Danio rerio reep5, Receptor expression-enhancing protein 5

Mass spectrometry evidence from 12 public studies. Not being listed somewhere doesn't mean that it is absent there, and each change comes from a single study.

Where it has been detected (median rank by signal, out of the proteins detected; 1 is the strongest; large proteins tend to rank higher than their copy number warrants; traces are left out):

larval trunk: rank 220 of 5700 (1 study)
brain: rank 110 of 800 (1 study)
gastrointestinal tract: rank 250 of 1700 (1 study)
retina: rank 450 of 1300 (1 study)
endothelial cells: rank 580 of 2000 (1 study)
eye: rank 760 of 2700 (1 study)
larva: rank 1300 of 6000 (1 study)
embryo: rank 1400 of 5700 (2 studies, 1000 to 1800)
PAC2 cells: rank 2900 of 6400 (1 study)
liver: rank 2600 of 5200 (1 study)
sperm: rank 2900 of 4700 (1 study)